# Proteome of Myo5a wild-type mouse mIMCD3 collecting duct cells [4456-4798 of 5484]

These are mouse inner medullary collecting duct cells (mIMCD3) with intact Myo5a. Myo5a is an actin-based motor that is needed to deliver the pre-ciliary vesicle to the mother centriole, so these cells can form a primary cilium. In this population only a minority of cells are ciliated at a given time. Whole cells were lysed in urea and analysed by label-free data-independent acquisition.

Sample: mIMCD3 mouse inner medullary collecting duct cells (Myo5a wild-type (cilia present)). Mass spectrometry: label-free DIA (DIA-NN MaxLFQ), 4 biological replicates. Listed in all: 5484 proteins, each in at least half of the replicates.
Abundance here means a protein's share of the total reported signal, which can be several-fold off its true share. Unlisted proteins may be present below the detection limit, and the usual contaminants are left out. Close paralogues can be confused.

4456. Gltp	13 ppm
4457. Wdr83	13 ppm
4458. Wdr19	13 ppm
4459. Caap1	13 ppm
4460. Ilvbl	13 ppm
4461. Tor1aip1	13 ppm
4462. Dffa	13 ppm
4463. Tdg	13 ppm
4464. Sardh	13 ppm
4465. Nmd3	13 ppm
4466. Pdzd8	13 ppm
4467. Kcnk1	13 ppm
4468. Slc35e1	13 ppm
4469. Nrp2	13 ppm
4470. Nfatc2	13 ppm
4471. Hsf1	13 ppm
4472. Bcas3	13 ppm
4473. Tmem176b	13 ppm
4474. Ralgapb	13 ppm
4475. Coil	13 ppm
4476. Phf21a	13 ppm
4477. Fzd6	13 ppm
4478. Nemf	13 ppm
4479. Txndc15	13 ppm
4480. B4galt1	13 ppm
4481. Sarg	13 ppm
4482. Brap	13 ppm
4483. Ankle2	13 ppm
4484. Med7	13 ppm
4485. Htatsf1	13 ppm
4486. Senp7	13 ppm
4487. Usp34	13 ppm
4488. Akirin2	13 ppm
4489. Foxc1	13 ppm
4490. Myo1e	13 ppm
4491. Hint3	13 ppm
4492. Piezo1	13 ppm
4493. Dph7	13 ppm
4494. Trps1	13 ppm
4495. Pogz	13 ppm
4496. Pars2	13 ppm
4497. Als2cl	13 ppm
4498. Swi5	13 ppm
4499. Cdh16	13 ppm
4500. E2f4	13 ppm
4501. Ptcd1	13 ppm
4502. Cdc42ep4	13 ppm
4503. Ndufa11	13 ppm
4504. Ifit3	13 ppm
4505. Wdtc1	13 ppm
4506. Clcc1	13 ppm
4507. Ddx11	13 ppm
4508. Mettl15	13 ppm
4509. Pitx2	13 ppm
4510. Gpn3	13 ppm
4511. Asap1	13 ppm
4512. Ppp6r1	13 ppm
4513. Vps50	13 ppm
4514. Cog2	13 ppm
4515. Gtf2ird1	13 ppm
4516. Kif1b	13 ppm
4517. Znf106	13 ppm
4518. Rab3d	13 ppm
4519. Kat6a	13 ppm
4520. Znf592	13 ppm
4521. Septin8	13 ppm
4522. Kansl3	13 ppm
4523. Chmp5	13 ppm
4524. Axl	13 ppm
4525. Nol3	13 ppm
4526. Dtnbp1	13 ppm
4527. Fam171a2	13 ppm
4528. Smap2	13 ppm
4529. Prkd2	13 ppm
4530. Traf2	13 ppm
4531. Virma	13 ppm
4532. Dtx2	13 ppm
4533. Acad11	13 ppm
4534. Otulin	13 ppm
4535. Gps2	13 ppm
4536. Itfg1	13 ppm
4537. Elmo3	13 ppm
4538. Arap1	13 ppm
4539. Tmx2	13 ppm
4540. Itpk1	13 ppm
4541. Arfip2	13 ppm
4542. Wdr91	13 ppm
4543. Hpdl	13 ppm
4544. Mospd2	13 ppm
4545. Trub2	13 ppm
4546. Abraxas1	13 ppm
4547. Il1rap	13 ppm
4548. Pigk	13 ppm
4549. Zmat2	13 ppm
4550. Commd7	12 ppm
4551. Snip1	12 ppm
4552. Sec63	12 ppm
4553. Fem1c	12 ppm
4554. Shroom4	12 ppm
4555. Arnt	12 ppm
4556. Fuca2	12 ppm
4557. Tysnd1	12 ppm
4558. Tab2	12 ppm
4559. Tulp3	12 ppm
4560. Eif4e2	12 ppm
4561. Rbm33	12 ppm
4562. Cars2	12 ppm
4563. Mmgt1	12 ppm
4564. Tdp1	12 ppm
4565. Znf280c	12 ppm
4566. Idua	12 ppm
4567. Ndc1	12 ppm
4568. Smg6	12 ppm
4569. Ccdc117	12 ppm
4570. Helz	12 ppm
4571. Dock6	12 ppm
4572. Cox20	12 ppm
4573. B3gat3	12 ppm
4574. Grcc10	12 ppm
4575. Aff4	12 ppm
4576. Cnnm4	12 ppm
4577. Mtmr12	12 ppm
4578. Rpusd4	12 ppm
4579. Adck1	12 ppm
4580. Dido1	12 ppm
4581. Timm29	12 ppm
4582. Kdm4a	12 ppm
4583. Lmbrd2	12 ppm
4584. Gnpnat1	12 ppm
4585. Ubr1	12 ppm
4586. Nfrkb	12 ppm
4587. Commd5	12 ppm
4588. C2cd5	12 ppm
4589. Uhrf2	12 ppm
4590. Natd1	12 ppm
4591. Dock5	12 ppm
4592. Mrpl33	12 ppm
4593. Slc35b2	12 ppm
4594. Pla2g12a	12 ppm
4595. Dok1	12 ppm
4596. B4gat1	12 ppm
4597. Lyplal1	12 ppm
4598. Zfp91	12 ppm
4599. Zfpm2	12 ppm
4600. Zzef1	12 ppm
4601. Plekha1	12 ppm
4602. Pds5b	12 ppm
4603. Ubr7	12 ppm
4604. Wdr45	12 ppm
4605. Arb2a	12 ppm
4606. Mnd1	12 ppm
4607. Chd1l	12 ppm
4608. Tfap2a	12 ppm
4609. Cenpv	12 ppm
4610. Klhl14	12 ppm
4611. Dync2i2	12 ppm
4612. L3mbtl2	12 ppm
4613. Mtfmt	12 ppm
4614. Smpd4	12 ppm
4615. Nol12	12 ppm
4616. Pop4	12 ppm
4617. Ociad2	12 ppm
4618. Mapk8	12 ppm
4619. Gga3	12 ppm
4620. Rnpc3	12 ppm
4621. Znf687	12 ppm
4622. Atg101	12 ppm
4623. Tatdn1	12 ppm
4624. Rsrc1	12 ppm
4625. Gfer	12 ppm
4626. Plekhf1	12 ppm
4627. Npr3	12 ppm
4628. Spg11	12 ppm
4629. Znf22	12 ppm
4630. Pank4	12 ppm
4631. Trmt61a	12 ppm
4632. Sin3b	12 ppm
4633. Sdad1	12 ppm
4634. Reep5	12 ppm
4635. Ndufb1	12 ppm
4636. Hus1	12 ppm
4637. Sav1	12 ppm
4638. Itga7	12 ppm
4639. Atp11c	12 ppm
4640. Tpd52l1	12 ppm
4641. Itm2c	12 ppm
4642. Rhoc	12 ppm
4643. Spen	12 ppm
4644. Ccdc186	11 ppm
4645. Hook1	11 ppm
4646. Baiap2l2	11 ppm
4647. Mtr	11 ppm
4648. Wdr59	11 ppm
4649. Arfgef2	11 ppm
4650. Ttc33	11 ppm
4651. Coq7	11 ppm
4652. Thap11	11 ppm
4653. L3hypdh	11 ppm
4654. Usp42	11 ppm
4655. Znf148	11 ppm
4656. Ppp1r10	11 ppm
4657. Cxxc1	11 ppm
4658. Arhgap12	11 ppm
4659. Gtf2h3	11 ppm
4660. Fam76b	11 ppm
4661. Clasrp	11 ppm
4662. Pcmtd1	11 ppm
4663. Ngrn	11 ppm
4664. Adrm1	11 ppm
4665. Fam20b	11 ppm
4666. Prnp	11 ppm
4667. Armt1	11 ppm
4668. Ecd	11 ppm
4669. Kat8	11 ppm
4670. Irak4	11 ppm
4671. Pbx1	11 ppm
4672. Emsy	11 ppm
4673. Ift172	11 ppm
4674. Myo5b	11 ppm
4675. Gse1	11 ppm
4676. Trmt1l	11 ppm
4677. Dtx3l	11 ppm
4678. Sema4b	11 ppm
4679. Myo19	11 ppm
4680. Tent4b	11 ppm
4681. Cdc123	11 ppm
4682. Map7	11 ppm
4683. Ubr3	11 ppm
4684. Cenpo	11 ppm
4685. Itgb6	11 ppm
4686. Dpm1	11 ppm
4687. Hmces	11 ppm
4688. Ift57	11 ppm
4689. Appbp2	11 ppm
4690. Ppp1r37	11 ppm
4691. Eif2ak4	11 ppm
4692. Nrbf2	11 ppm
4693. Stambp	11 ppm
4694. Maged1	11 ppm
4695. Brat1	11 ppm
4696. Uaca	11 ppm
4697. Mib1	11 ppm
4698. Mrtfa	11 ppm
4699. Amacr	11 ppm
4700. Cep120	11 ppm
4701. Prcp	11 ppm
4702. Ddx55	11 ppm
4703. Clptm1	11 ppm
4704. Ap4b1	11 ppm
4705. Ubac1	11 ppm
4706. Pear1	11 ppm
4707. Pafah2	11 ppm
4708. Akap8l	11 ppm
4709. Sphk2	11 ppm
4710. Bspry	11 ppm
4711. Tbcel	11 ppm
4712. Map2k7	11 ppm
4713. Ttyh3	11 ppm
4714. Ciao3	11 ppm
4715. Sf3b4	11 ppm
4716. Gdpd1	11 ppm
4717. Ppp2r2d	11 ppm
4718. Hmg20b	11 ppm
4719. Atp9b	11 ppm
4720. Gatm	11 ppm
4721. Misp	11 ppm
4722. Rtf2	11 ppm
4723. Magi1	11 ppm
4724. Abcc3	11 ppm
4725. Nr3c1	11 ppm
4726. Etnk1	10 ppm
4727. Suv39h1	10 ppm
4728. Cebpb	10 ppm
4729. Brd8	10 ppm
4730. Adamts1	10 ppm
4731. Tars3	10 ppm
4732. Galnt3	10 ppm
4733. Fam118b	10 ppm
4734. Chp1	10 ppm
4735. Tbck	10 ppm
4736. Cpne2	10 ppm
4737. Uck1	10 ppm
4738. Ifi211	10 ppm
4739. Taf2	10 ppm
4740. Kctd9	10 ppm
4741. Lrrc8d	10 ppm
4742. Bcl10	10 ppm
4743. Ttc21b	10 ppm
4744. Kmt2b	10 ppm
4745. Pdpr	10 ppm
4746. Setd6	10 ppm
4747. Sepsecs	10 ppm
4748. Supt7l	10 ppm
4749. Mettl3	10 ppm
4750. Phax	10 ppm
4751. Ocrl	10 ppm
4752. Oas1a	10 ppm
4753. Ankib1	10 ppm
4754. Pros1	10 ppm
4755. Adcy6	10 ppm
4756. Rabepk	10 ppm
4757. Zmym3	10 ppm
4758. Pick1	10 ppm
4759. Arhgap22	10 ppm
4760. Ccdc93	10 ppm
4761. Custos	10 ppm
4762. Rab3il1	10 ppm
4763. Kdm1b	10 ppm
4764. Wdr44	10 ppm
4765. Srprb	10 ppm
4766. Mid1	10 ppm
4767. Ric8a	10 ppm
4768. Scd1	10 ppm
4769. Flywch1	10 ppm
4770. Phlda1	10 ppm
4771. Zswim8	10 ppm
4772. Casp9	10 ppm
4773. Slfn9	10 ppm
4774. Fbxo7	10 ppm
4775. Lgals8	10 ppm
4776. Trim41	10 ppm
4777. Pag1	10 ppm
4778. Fbxo42	10 ppm
4779. Tcf4	10 ppm
4780. Rab34	10 ppm
4781. Fbxl6	10 ppm
4782. Men1	10 ppm
4783. Pxk	10 ppm
4784. Ift74	9.9 ppm
4785. Rmnd1	9.9 ppm
4786. Limd2	9.9 ppm
4787. Bid	9.9 ppm
4788. Hsd17b11	9.9 ppm
4789. Tnk2	9.9 ppm
4790. Septin6	9.9 ppm
4791. Mycbp2	9.9 ppm
4792. Tmtc3	9.9 ppm
4793. Vhl	9.9 ppm
4794. Sapcd2	9.8 ppm
4795. Dnph1	9.8 ppm
4796. Firrm	9.8 ppm
4797. Fth1	9.8 ppm
4798. Cetn3	9.8 ppm